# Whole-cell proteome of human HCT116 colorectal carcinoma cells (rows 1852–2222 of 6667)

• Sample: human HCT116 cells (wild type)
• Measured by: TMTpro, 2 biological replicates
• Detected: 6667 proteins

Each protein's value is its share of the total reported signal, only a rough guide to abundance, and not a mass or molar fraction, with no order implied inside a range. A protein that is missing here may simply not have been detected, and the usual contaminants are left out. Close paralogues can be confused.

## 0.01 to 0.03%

| Gene | Protein id | Protein name |
| --- | --- | --- |
| AAAS | Q9NRG9 | Aladin |
| AARSD1 | Q9BTE6 | Alanyl-tRNA editing protein Aarsd1 |
| ABCB7 | O75027 | Iron-sulfur clusters transporter ABCB7, mitochondrial |
| ABCC4 | O15439 | ATP-binding cassette sub-family C member 4 |
| ABCF3 | Q9NUQ8 | ATP-binding cassette sub-family F member 3 |
| ACAA1 | P09110 | 3-ketoacyl-CoA thiolase, peroxisomal |
| ACAD10 | Q6JQN1 | Acyl-CoA dehydrogenase family member 10 |
| ACAP2 | Q15057 | Arf-GAP with coiled-coil, ANK repeat and PH domain-containing protein 2 |
| ACBD3 | Q9H3P7 | Golgi resident protein GCP60 |
| ACSL4 | O60488 | Long-chain-fatty-acid--CoA ligase 4 |
| ACTC1 | P68032 | Actin, alpha cardiac muscle 1 |
| ACTL6A | O96019 | Actin-like protein 6A |
| AIMP2 | Q13155 | Aminoacyl tRNA synthase complex-interacting multifunctional protein 2 |
| AIP | O00170 | AH receptor-interacting protein |
| ANKMY2 | Q8IV38 | Ankyrin repeat and MYND domain-containing protein 2 |
| ANKRD17 | O75179 | Ankyrin repeat domain-containing protein 17 |
| ANXA7 | P20073 | Annexin A7 |
| AP1M1 | Q9BXS5 | AP-1 complex subunit mu-1 |
| ARF1 | P84077 | ADP-ribosylation factor 1 |
| ARF4 | P18085 | ADP-ribosylation factor 4 |
| ARF5 | P84085 | ADP-ribosylation factor 5 |
| ARFGAP2 | Q8N6H7 | ADP-ribosylation factor GTPase-activating protein 2 |
| ARFGAP3 | Q9NP61 | ADP-ribosylation factor GTPase-activating protein 3 |
| ARFGEF2 | Q9Y6D5 | Brefeldin A-inhibited guanine nucleotide-exchange protein 2 |
| ARHGAP35 | Q9NRY4 | Rho GTPase-activating protein 35 |
| ARIH1 | Q9Y4X5 | E3 ubiquitin-protein ligase ARIH1 |
| ARL3 | P36405 | ADP-ribosylation factor-like protein 3 |
| ARMC10 | Q8N2F6 | Armadillo repeat-containing protein 10 |
| ARMH3 | Q5T2E6 | Armadillo-like helical domain-containing protein 3 |
| ARPC1B | O15143 | Actin-related protein 2/3 complex subunit 1B |
| ATG12 | O94817 | Ubiquitin-like protein ATG12 |
| ATP1B1 | P05026 | Sodium/potassium-transporting ATPase subunit beta-1 |
| ATP2B1 | P20020 | Plasma membrane calcium-transporting ATPase 1 |
| ATP6V0A1 | Q93050 | V-type proton ATPase 116 kDa subunit a 1 |
| ATP6V0D1 | P61421 | V-type proton ATPase subunit d 1 |
| BAG5 | Q9UL15 | BAG family molecular chaperone regulator 5 |
| BCAS2 | O75934 | Pre-mRNA-splicing factor SPF27 |
| BOLA2 | Q9H3K6 | BolA-like protein 2 |
| BRD2 | P25440 | Bromodomain-containing protein 2 |
| BSG | P35613 | Basigin |
| CASP8 | Q14790 | Caspase-8 |
| CC2D1B | Q5T0F9 | Coiled-coil and C2 domain-containing protein 1B |
| CCDC25 | Q86WR0 | Coiled-coil domain-containing protein 25 |
| CD2BP2 | O95400 | CD2 antigen cytoplasmic tail-binding protein 2 |
| CD9 | P21926 | CD9 antigen |
| CDC16 | Q13042 | Cell division cycle protein 16 homolog |
| CDK2 | P24941 | Cyclin-dependent kinase 2 |
| CDV3 | Q9UKY7 | Protein CDV3 homolog |
| CFDP1 | Q9UEE9 | Craniofacial development protein 1 |
| CHAF1B | Q13112 | Chromatin assembly factor 1 subunit B |
| CIAO1 | O76071 | Probable cytosolic iron-sulfur protein assembly protein CIAO1 |
| CIP2A | Q8TCG1 | Protein CIP2A |
| CISD2 | Q8N5K1 | CDGSH iron-sulfur domain-containing protein 2 |
| CKMT1A | P12532 | Creatine kinase U-type, mitochondrial |
| CLPP | Q16740 | ATP-dependent Clp protease proteolytic subunit, mitochondrial |
| CLTA | P09496 | Clathrin light chain A |
| CLYBL | Q8N0X4 | Citramalyl-CoA lyase, mitochondrial |
| CMSS1 | Q9BQ75 | Protein CMSS1 |
| CNOT10 | Q9H9A5 | CCR4-NOT transcription complex subunit 10 |
| COG2 | Q14746 | Conserved oligomeric Golgi complex subunit 2 |
| COPE | O14579 | Coatomer subunit epsilon |
| COPS3 | Q9UNS2 | COP9 signalosome complex subunit 3 |
| COX5A | P20674 | Cytochrome c oxidase subunit 5A, mitochondrial |
| CPNE1 | Q99829 | Copine-1 |
| CRYZL1 | O95825 | Quinone oxidoreductase-like protein 1 |
| CTPS2 | Q9NRF8 | CTP synthase 2 |
| CTSA | P10619 | Lysosomal protective protein |
| CTSB | P07858 | Cathepsin B |
| CUTA | O60888 | Protein CutA |
| CWC27 | Q6UX04 | Spliceosome-associated protein CWC27 homolog |
| DAG1 | Q14118 | Dystroglycan 1 |
| DARS2 | Q6PI48 | Aspartate--tRNA ligase, mitochondrial |
| DCPS | Q96C86 | m7GpppX diphosphatase |
| DCTN3 | O75935 | Dynactin subunit 3 |
| DCTN4 | Q9UJW0 | Dynactin subunit 4 |
| DCUN1D1 | Q96GG9 | DCN1-like protein 1 |
| DDB2 | Q92466 | DNA damage-binding protein 2 |
| DDX39A | O00148 | ATP-dependent RNA helicase DDX39A |
| DDX55 | Q8NHQ9 | ATP-dependent RNA helicase DDX55 |
| DECR1 | Q16698 | 2,4-dienoyl-CoA reductase [(3E)-enoyl-CoA-producing], mitochondrial |
| DENR | O43583 | Density-regulated protein |
| DHX8 | Q14562 | ATP-dependent RNA helicase DHX8 |
| DOCK9 | Q9BZ29 | Dedicator of cytokinesis protein 9 |
| DPM1 | O60762 | Dolichol-phosphate mannosyltransferase subunit 1 |
| DRG2 | P55039 | Developmentally-regulated GTP-binding protein 2 |
| E2F4 | Q16254 | Transcription factor E2F4 |
| ECH1 | Q13011 | Delta(3,5)-Delta(2,4)-dienoyl-CoA isomerase, mitochondrial |
| EHD2 | Q9NZN4 | EH domain-containing protein 2 |
| EHHADH | Q08426 | Peroxisomal bifunctional enzyme |
| EIF2B1 | Q14232 | Translation initiation factor eIF2B subunit alpha |
| EIF4A2 | Q14240 | Eukaryotic initiation factor 4A-II |
| EIF4G3 | O43432 | Eukaryotic translation initiation factor 4 gamma 3 |
| ENY2 | Q9NPA8 | Transcription and mRNA export factor ENY2 |
| EP400 | Q96L91 | E1A-binding protein p400 |
| EPHX2 | P34913 | Bifunctional epoxide hydrolase 2 |
| EPS8 | Q12929 | Epidermal growth factor receptor kinase substrate 8 |
| ERCC3 | P19447 | General transcription and DNA repair factor IIH helicase/translocase subunit XPB |
| ETHE1 | O95571 | Persulfide dioxygenase ETHE1, mitochondrial |
| EXOC2 | Q96KP1 | Exocyst complex component 2 |
| EXOC4 | Q96A65 | Exocyst complex component 4 |
| EXOSC5 | Q9NQT4 | Exosome complex component RRP46 |
| EXOSC7 | Q15024 | Exosome complex component RRP42 |
| EXOSC9 | Q06265 | Exosome complex component RRP45 |
| FAF2 | Q96CS3 | FAS-associated factor 2 |
| FAHD1 | Q6P587 | Oxaloacetate tautomerase FAHD1, mitochondrial |
| FAM114A1 | Q8IWE2 | Protein NOXP20 |
| FAM50A | Q14320 | Protein FAM50A |
| FAM91A1 | Q658Y4 | Protein FAM91A1 |
| FBXO2 | Q9UK22 | F-box only protein 2 |
| FKBP8 | Q14318 | Peptidyl-prolyl cis-trans isomerase FKBP8 |
| FKBP9 | O95302 | Peptidyl-prolyl cis-trans isomerase FKBP9 |
| FOXRED1 | Q96CU9 | FAD-dependent oxidoreductase domain-containing protein 1 |
| FSAF1 | Q8NDD1 | 40S small subunit processome assembly factor 1 |
| FUS | P35637 | RNA-binding protein FUS |
| FXR2 | P51116 | RNA-binding protein FXR2 |
| FYCO1 | Q9BQS8 | FYVE and coiled-coil domain-containing protein 1 |
| GABPA | Q06546 | GA-binding protein alpha chain |
| GADD45GIP1 | Q8TAE8 | Large ribosomal subunit protein mL64 |
| GALNT2 | Q10471 | Polypeptide N-acetylgalactosaminyltransferase 2 |
| GATAD2A | Q86YP4 | Transcriptional repressor p66-alpha |
| GCSH | P23434 | Glycine cleavage system H protein, mitochondrial |
| GGH | Q92820 | Gamma-glutamyl hydrolase |
| GIGYF2 | Q6Y7W6 | GRB10-interacting GYF protein 2 |
| GLUD1 | P00367 | Glutamate dehydrogenase 1, mitochondrial |
| GOLGA2 | Q08379 | Golgin subfamily A member 2 |
| GOLGA5 | Q8TBA6 | Golgin subfamily A member 5 |
| GPATCH4 | Q5T3I0 | G patch domain-containing protein 4 |
| GPS1 | Q13098 | COP9 signalosome complex subunit 1 |
| GSPT1 | P15170 | Eukaryotic peptide chain release factor GTP-binding subunit ERF3A |
| H2AX | P16104 | Histone H2AX |
| HDAC1 | Q13547 | Histone deacetylase 1 |
| HDGFL2 | Q7Z4V5 | Hepatoma-derived growth factor-related protein 2 |
| HDHD5 | Q9BXW7 | Haloacid dehalogenase-like hydrolase domain-containing 5 |
| HELLS | Q9NRZ9 | Lymphoid-specific helicase |
| HINT1 | P49773 | Adenosine 5'-monophosphoramidase HINT1 |
| HLA-A | P04439 | HLA class I histocompatibility antigen, A alpha chain |
| HMGN1 | P05114 | Non-histone chromosomal protein HMG-14 |
| HYPK | Q9NX55 | Huntingtin-interacting protein K |
| IDI1 | Q13907 | Isopentenyl-diphosphate Delta-isomerase 1 |
| ILK | Q13418 | Scaffold protein ILK |
| IMP3 | Q9NV31 | U3 small nucleolar ribonucleoprotein protein IMP3 |
| IMPDH1 | P20839 | Inosine-5'-monophosphate dehydrogenase 1 |
| IPO8 | O15397 | Importin-8 |
| IQGAP3 | Q86VI3 | Ras GTPase-activating-like protein IQGAP3 |
| ISYNA1 | Q9NPH2 | Inositol-3-phosphate synthase 1 |
| ITSN2 | Q9NZM3 | Intersectin-2 |
| IVD | P26440 | Isovaleryl-CoA dehydrogenase, mitochondrial |
| JAK1 | P23458 | Tyrosine-protein kinase JAK1 |
| JPT2 | Q9H910 | Jupiter microtubule associated homolog 2 |
| KIF14 | Q15058 | Kinesin-like protein KIF14 |
| KIF23 | Q02241 | Kinesin-like protein KIF23 |
| LARS2 | Q15031 | Leucine--tRNA ligase, mitochondrial |
| LAS1L | Q9Y4W2 | Ribosomal biogenesis protein LAS1L |
| LBR | Q14739 | Delta(14)-sterol reductase LBR |
| LEMD3 | Q9Y2U8 | Inner nuclear membrane protein Man1 |
| LIG1 | P18858 | DNA ligase 1 |
| LMAN1 | P49257 | Protein ERGIC-53 |
| LMAN2 | Q12907 | Vesicular integral-membrane protein VIP36 |
| LRRC1 | Q9BTT6 | Leucine-rich repeat-containing protein 1 |
| LRRC57 | Q8N9N7 | Leucine-rich repeat-containing protein 57 |
| LSM2 | Q9Y333 | U6 snRNA-associated Sm-like protein LSm2 |
| LSM4 | Q9Y4Z0 | U6 snRNA-associated Sm-like protein LSm4 |
| LSS | P48449 | Lanosterol synthase |
| LUC7L | Q9NQ29 | Putative RNA-binding protein Luc7-like 1 |
| LYPLA1 | O75608 | Acyl-protein thioesterase 1 |
| LYPLA2 | O95372 | Acyl-protein thioesterase 2 |
| LZIC | Q8WZA0 | Protein LZIC |
| MAPK14 | Q16539 | Mitogen-activated protein kinase 14 |
| MCCC2 | Q9HCC0 | Methylcrotonoyl-CoA carboxylase beta chain, mitochondrial |
| MCU | Q8NE86 | Calcium uniporter protein, mitochondrial |
| MED14 | O60244 | Mediator of RNA polymerase II transcription subunit 14 |
| MED24 | O75448 | Mediator of RNA polymerase II transcription subunit 24 |
| METAP1 | P53582 | Methionine aminopeptidase 1 |
| METTL13 | Q8N6R0 | eEF1A lysine and N-terminal methyltransferase |
| METTL16 | Q86W50 | RNA N(6)-adenosine-methyltransferase METTL16 |
| MIF | P14174 | Macrophage migration inhibitory factor |
| MOGS | Q13724 | Mannosyl-oligosaccharide glucosidase |
| MPHOSPH8 | Q99549 | M-phase phosphoprotein 8 |
| MPI | P34949 | Mannose-6-phosphate isomerase |
| MRPL16 | Q9NX20 | Large ribosomal subunit protein uL16m |
| MRPL22 | Q9NWU5 | Large ribosomal subunit protein uL22m |
| MRPL3 | P09001 | Large ribosomal subunit protein uL3m |
| MRPL45 | Q9BRJ2 | Large ribosomal subunit protein mL45 |
| MRPL50 | Q8N5N7 | Large ribosomal subunit protein mL50 |
| MRPL58 | Q14197 | Large ribosomal subunit protein mL62 |
| MRPS15 | P82914 | Small ribosomal subunit protein uS15m |
| MRPS23 | Q9Y3D9 | Small ribosomal subunit protein mS23 |
| MRPS28 | Q9Y2Q9 | Small ribosomal subunit protein bS1m |
| MRPS30 | Q9NP92 | Large ribosomal subunit protein mL65 |
| MRPS6 | P82932 | Small ribosomal subunit protein bS6m |
| MTIF2 | P46199 | Translation initiation factor IF-2, mitochondrial |
| MVD | P53602 | Diphosphomevalonate decarboxylase |
| MYG1 | Q9HB07 | MYG1 exonuclease |
| NAA35 | Q5VZE5 | N-alpha-acetyltransferase 35, NatC auxiliary subunit |
| NAXE | Q8NCW5 | NAD(P)H-hydrate epimerase |
| NCEH1 | Q6PIU2 | Neutral cholesterol ester hydrolase 1 |
| NCS1 | P62166 | Neuronal calcium sensor 1 |
| NDUFA2 | O43678 | NADH dehydrogenase [ubiquinone] 1 alpha subcomplex subunit 2 |
| NDUFA6 | P56556 | NADH dehydrogenase [ubiquinone] 1 alpha subcomplex subunit 6 |
| NELFA | Q9H3P2 | Negative elongation factor A |
| NELFE | P18615 | Negative elongation factor E |
| NFXL1 | Q6ZNB6 | NF-X1-type zinc finger protein NFXL1 |
| NIBAN1 | Q9BZQ8 | Protein Niban 1 |
| NIPSNAP2 | O75323 | Protein NipSnap homolog 2 |
| NKRF | O15226 | NF-kappa-B-repressing factor |
| NME2 | P22392 | Nucleoside diphosphate kinase B |
| NOA1 | Q8NC60 | Nitric oxide-associated protein 1 |
| NOB1 | Q9ULX3 | RNA-binding protein NOB1 |
| NOM1 | Q5C9Z4 | Nucleolar MIF4G domain-containing protein 1 |
| NT5C3A | Q9H0P0 | Cytosolic 5'-nucleotidase 3A |
| NT5DC3 | Q86UY8 | 5'-nucleotidase domain-containing protein 3 |
| NUDCD3 | Q8IVD9 | NudC domain-containing protein 3 |
| NUDT21 | O43809 | Cleavage and polyadenylation specificity factor subunit 5 |
| NUP43 | Q8NFH3 | Nucleoporin Nup43 |
| ORC5 | O43913 | Origin recognition complex subunit 5 |
| OS9 | Q13438 | Protein OS-9 |
| OSBPL3 | Q9H4L5 | Oxysterol-binding protein-related protein 3 |
| OSTC | Q9NRP0 | Oligosaccharyltransferase complex subunit OSTC |
| OXA1L | Q15070 | Mitochondrial inner membrane protein OXA1L |
| P4HTM | Q9NXG6 | Transmembrane prolyl 4-hydroxylase |
| PALS2 | Q9NZW5 | Protein PALS2 |
| PAPSS2 | O95340 | Bifunctional 3'-phosphoadenosine 5'-phosphosulfate synthase 2 |
| PARD3 | Q8TEW0 | Partitioning defective 3 homolog |
| PARP14 | Q460N5 | Protein mono-ADP-ribosyltransferase PARP14 |
| PARP2 | Q9UGN5 | Poly [ADP-ribose] polymerase 2 |
| PAXBP1 | Q9Y5B6 | PAX3- and PAX7-binding protein 1 |
| PCYOX1 | Q9UHG3 | Prenylcysteine oxidase 1 |
| PDLIM5 | Q96HC4 | PDZ and LIM domain protein 5 |
| PDLIM7 | Q9NR12 | PDZ and LIM domain protein 7 |
| PELO | Q9BRX2 | Protein pelota homolog |
| PEX14 | O75381 | Peroxisomal membrane protein PEX14 |
| PFDN1 | O60925 | Prefoldin subunit 1 |
| PFKFB2 | O60825 | 6-phosphofructo-2-kinase/fructose-2,6-bisphosphatase 2 |
| PGAM5 | Q96HS1 | Serine/threonine-protein phosphatase PGAM5, mitochondrial |
| PGP | A6NDG6 | Glycerol-3-phosphate phosphatase |
| PHIP | Q8WWQ0 | PH-interacting protein |
| PI4K2A | Q9BTU6 | Phosphatidylinositol 4-kinase type 2-alpha |
| PIK3R2 | O00459 | Phosphatidylinositol 3-kinase regulatory subunit beta |
| PITPNA | Q00169 | Phosphatidylinositol transfer protein alpha isoform |
| PNKP | Q96T60 | Bifunctional polynucleotide phosphatase/kinase |
| PNO1 | Q9NRX1 | RNA-binding protein PNO1 |
| PODXL | O00592 | Podocalyxin |
| POLR2J | P52435 | DNA-directed RNA polymerase II subunit RPB11-a |
| POLRMT | O00411 | DNA-directed RNA polymerase, mitochondrial |
| PON2 | Q15165 | Serum paraoxonase/arylesterase 2 |
| PPIG | Q13427 | Peptidyl-prolyl cis-trans isomerase G |
| PPIL4 | Q8WUA2 | Peptidyl-prolyl cis-trans isomerase-like 4 |
| PPP1R13L | Q8WUF5 | RelA-associated inhibitor |
| PPP2R2A | P63151 | Serine/threonine-protein phosphatase 2A 55 kDa regulatory subunit B alpha isoform |
| PPP4R3A | Q6IN85 | Serine/threonine-protein phosphatase 4 regulatory subunit 3A |
| PRC1 | O43663 | Protein regulator of cytokinesis 1 |
| PRKAA1 | Q13131 | 5'-AMP-activated protein kinase catalytic subunit alpha-1 |
| PRKAR2A | P13861 | cAMP-dependent protein kinase type II-alpha regulatory subunit |
| PRORP | O15091 | Mitochondrial ribonuclease P catalytic subunit |
| PRPF40B | Q6NWY9 | Pre-mRNA-processing factor 40 homolog B |
| PRPSAP2 | O60256 | Phosphoribosyl pyrophosphate synthase-associated protein 2 |
| PRRC1 | Q96M27 | Protein PRRC1 |
| PTER | Q96BW5 | N-acetyltaurine hydrolase |
| PTGR1 | Q14914 | Prostaglandin reductase 1 |
| PTPRF | P10586 | Receptor-type tyrosine-protein phosphatase F |
| PTRH2 | Q9Y3E5 | Peptidyl-tRNA hydrolase 2, mitochondrial |
| PUS1 | Q9Y606 | Pseudouridylate synthase 1 homolog |
| QDPR | P09417 | Dihydropteridine reductase |
| RAB14 | P61106 | Ras-related protein Rab-14 |
| RABL6 | Q3YEC7 | Rab-like protein 6 |
| RAD21 | O60216 | Double-strand-break repair protein rad21 homolog |
| RAD23A | P54725 | UV excision repair protein RAD23 homolog A |
| RANBP6 | O60518 | Ran-binding protein 6 |
| RASA1 | P20936 | Ras GTPase-activating protein 1 |
| RBM34 | P42696 | RNA-binding protein 34 |
| RBM8A | Q9Y5S9 | RNA-binding protein 8A |
| REEP6 | Q96HR9 | Receptor expression-enhancing protein 6 |
| RIOX2 | Q8IUF8 | Ribosomal oxygenase 2 |
| RIPK1 | Q13546 | Receptor-interacting serine/threonine-protein kinase 1 |
| RMC1 | Q96DM3 | Regulator of MON1-CCZ1 complex |
| RMDN1 | Q96DB5 | Regulator of microtubule dynamics protein 1 |
| RPF2 | Q9H7B2 | Ribosome production factor 2 homolog |
| RPL37A | P61513 | Large ribosomal subunit protein eL43 |
| RPRD1B | Q9NQG5 | Regulation of nuclear pre-mRNA domain-containing protein 1B |
| RPTOR | Q8N122 | Regulatory-associated protein of mTOR |
| RUFY1 | Q96T51 | RUN and FYVE domain-containing protein 1 |
| SARS2 | Q9NP81 | Serine--tRNA ligase, mitochondrial |
| SCAF1 | Q9H7N4 | Splicing factor, arginine/serine-rich 19 |
| SCAF8 | Q9UPN6 | SR-related and CTD-associated factor 8 |
| SCLY | Q96I15 | Selenocysteine lyase |
| SCYL2 | Q6P3W7 | SCY1-like protein 2 |
| SEC24A | O95486 | Protein transport protein Sec24A |
| SETD3 | Q86TU7 | Actin-histidine N-methyltransferase |
| SFSWAP | Q12872 | Splicing factor, suppressor of white-apricot homolog |
| SH3BP4 | Q9P0V3 | SH3 domain-binding protein 4 |
| SH3GLB1 | Q9Y371 | Endophilin-B1 |
| SH3GLB2 | Q9NR46 | Endophilin-B2 |
| SKA3 | Q8IX90 | Spindle and kinetochore-associated protein 3 |
| SKIC2 | Q15477 | Superkiller complex protein 2 |
| SLC25A12 | O75746 | Electrogenic aspartate/glutamate antiporter SLC25A12, mitochondrial |
| SLC27A4 | Q6P1M0 | Long-chain fatty acid transport protein 4 |
| SLX9 | Q9NSI2 | Ribosome biogenesis protein SLX9 homolog |
| SMC5 | Q8IY18 | Structural maintenance of chromosomes protein 5 |
| SMN1 | Q16637 | Survival motor neuron protein |
| SMNDC1 | O75940 | Survival of motor neuron-related-splicing factor 30 |
| SMPD4 | Q9NXE4 | Sphingomyelin phosphodiesterase 4 |
| SNRNP40 | Q96DI7 | U5 small nuclear ribonucleoprotein 40 kDa protein |
| SNRPE | P62304 | Small nuclear ribonucleoprotein E |
| SNX27 | Q96L92 | Sorting nexin-27 |
| SPATS2 | Q86XZ4 | Spermatogenesis-associated serine-rich protein 2 |
| SPCS2 | Q15005 | Signal peptidase complex subunit 2 |
| SPCS3 | P61009 | Signal peptidase complex subunit 3 |
| SRPK1 | Q96SB4 | SRSF protein kinase 1 |
| SRSF3 | P84103 | Serine/arginine-rich splicing factor 3 |
| SRSF5 | Q13243 | Serine/arginine-rich splicing factor 5 |
| ST14 | Q9Y5Y6 | Suppressor of tumorigenicity 14 protein |
| STK3 | Q13188 | Serine/threonine-protein kinase 3 |
| STRN | O43815 | Striatin |
| SUMF2 | Q8NBJ7 | Inactive C-alpha-formylglycine-generating enzyme 2 |
| TACC3 | Q9Y6A5 | Transforming acidic coiled-coil-containing protein 3 |
| TBC1D5 | Q92609 | TBC1 domain family member 5 |
| TFCP2 | Q12800 | Alpha-globin transcription factor CP2 |
| THADA | Q6YHU6 | tRNA (32-2'-O)-methyltransferase regulator THADA |
| THUMPD3 | Q9BV44 | tRNA (guanine(6)-N(2))-methyltransferase THUMP3 |
| TIMELESS | Q9UNS1 | Protein timeless homolog |
| TIMM50 | Q3ZCQ8 | Mitochondrial import inner membrane translocase subunit TIM50 |
| TM9SF2 | Q99805 | Transmembrane 9 superfamily member 2 |
| TMEM214 | Q6NUQ4 | Transmembrane protein 214 |
| TMX1 | Q9H3N1 | Thioredoxin-related transmembrane protein 1 |
| TOMM22 | Q9NS69 | Mitochondrial import receptor subunit TOM22 homolog |
| TOMM7 | Q9P0U1 | Mitochondrial import receptor subunit TOM7 homolog |
| TP53RK | Q96S44 | EKC/KEOPS complex subunit TP53RK |
| TRAPPC11 | Q7Z392 | Trafficking protein particle complex subunit 11 |
| TRAPPC3 | O43617 | Trafficking protein particle complex subunit 3 |
| TRIM32 | Q13049 | E3 ubiquitin-protein ligase TRIM32 |
| TRIO | O75962 | Triple functional domain protein |
| TRIP4 | Q15650 | Activating signal cointegrator 1 |
| TRMT1L | Q7Z2T5 | tRNA (guanine(27)-N(2))-dimethyltransferase |
| TRNT1 | Q96Q11 | CCA tRNA nucleotidyltransferase 1, mitochondrial |
| TTC1 | Q99614 | Tetratricopeptide repeat protein 1 |
| TTC19 | Q6DKK2 | Tetratricopeptide repeat protein 19, mitochondrial |
| TUBA1C | Q9BQE3 | Tubulin alpha-1C chain |
| TUBGCP2 | Q9BSJ2 | Gamma-tubulin complex component 2 |
| TXNL1 | O43396 | Thioredoxin-like protein 1 |
| UAP1 | Q16222 | UDP-N-acetylhexosamine pyrophosphorylase |
| UBE2M | P61081 | NEDD8-conjugating enzyme Ubc12 |
| UBE4B | O95155 | Ubiquitin conjugation factor E4 B |
| UBR1 | Q8IWV7 | E3 ubiquitin-protein ligase UBR1 |
| UBR7 | Q8N806 | Putative E3 ubiquitin-protein ligase UBR7 |
| UHRF2 | Q96PU4 | E3 ubiquitin-protein ligase UHRF2 |
| UQCRFS1 | P47985 | Cytochrome b-c1 complex subunit Rieske, mitochondrial |
| UROD | P06132 | Uroporphyrinogen decarboxylase |
| USP36 | Q9P275 | Ubiquitin carboxyl-terminal hydrolase 36 |
| USP47 | Q96K76 | Ubiquitin carboxyl-terminal hydrolase 47 |
| USP8 | P40818 | Ubiquitin carboxyl-terminal hydrolase 8 |
| UTP25 | Q68CQ4 | U3 small nucleolar RNA-associated protein 25 homolog |
| VPS29 | Q9UBQ0 | Vacuolar protein sorting-associated protein 29 |
| VPS36 | Q86VN1 | Vacuolar protein-sorting-associated protein 36 |
| WASF2 | Q9Y6W5 | Actin-binding protein WASF2 |
| WASHC5 | Q12768 | WASH complex subunit 5 |
| WDR82 | Q6UXN9 | WD repeat-containing protein 82 |
| WFS1 | O76024 | Wolframin |
| XPO4 | Q9C0E2 | Exportin-4 |
| XRCC4 | Q13426 | DNA repair protein XRCC4 |
| YAP1 | P46937 | Transcriptional coactivator YAP1 |
| YBX1 | P67809 | Y-box-binding protein 1 |
| YRDC | Q86U90 | Threonylcarbamoyl-AMP synthase |
| YTHDC2 | Q9H6S0 | 3'-5' RNA helicase YTHDC2 |
| ZC3H7B | Q9UGR2 | Zinc finger CCCH domain-containing protein 7B |
| ZC3HAV1 | Q7Z2W4 | Zinc finger CCCH-type antiviral protein 1 |
| ZCCHC8 | Q6NZY4 | Zinc finger CCHC domain-containing protein 8 |
| ZFYVE16 | Q7Z3T8 | Zinc finger FYVE domain-containing protein 16 |
| ZMPSTE24 | O75844 | CAAX prenyl protease 1 homolog |
| ZMYM3 | Q14202 | Zinc finger MYM-type protein 3 |
| ZNF622 | Q969S3 | Cytoplasmic 60S subunit biogenesis factor ZNF622 |
| ZZEF1 | O43149 | Zinc finger ZZ-type and EF-hand domain-containing protein 1 |